## Sus scrofa CLPX, ATP-dependent Clp protease ATP-binding subunit clpX-like, mitochondrial [A0A287ADU8]

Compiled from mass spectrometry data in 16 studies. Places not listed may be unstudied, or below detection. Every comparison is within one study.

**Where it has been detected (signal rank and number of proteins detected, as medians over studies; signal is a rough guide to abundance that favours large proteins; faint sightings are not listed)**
anterior pituitary cells — no. 440 of 6400 (1 study)
granulosa cells — no. 1000 of 3700 (2 studies, 570 to 1500)
left ventricle — no. 1200 of 5000 (1 study)
right ventricle — no. 1300 of 5000 (1 study)
left atrium — no. 1400 of 5200 (1 study)
right atrium — no. 1500 of 5200 (1 study)
liver — no. 1300 of 3700 (2 studies, 920 to 1600)
pancreatic ductal organoids — no. 2300 of 8300 (1 study)
pancreas — no. 2200 of 6500 (2 studies, 1800 to 2500)
distal colon — no. 1500 of 3200 (1 study)
heart — no. 1400 of 2400 (1 study)
cecum — no. 1800 of 3500 (1 study)
kidney — no. 1900 of 3300 (1 study)
endometrium — no. 2500 of 5100 (1 study)
proximal colon — no. 2100 of 3500 (1 study)
longissimus dorsi muscle — no. 3300 of 5100 (1 study)
pituitary gland — no. 3800 of 6400 (1 study)

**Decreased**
backfat of Ningxiang barrow pigs | 240 days vs 60 days of age | 1.3× (n=3)
backfat of Ningxiang barrow pigs | 360 days vs 60 days of age | 1.4× (n=3)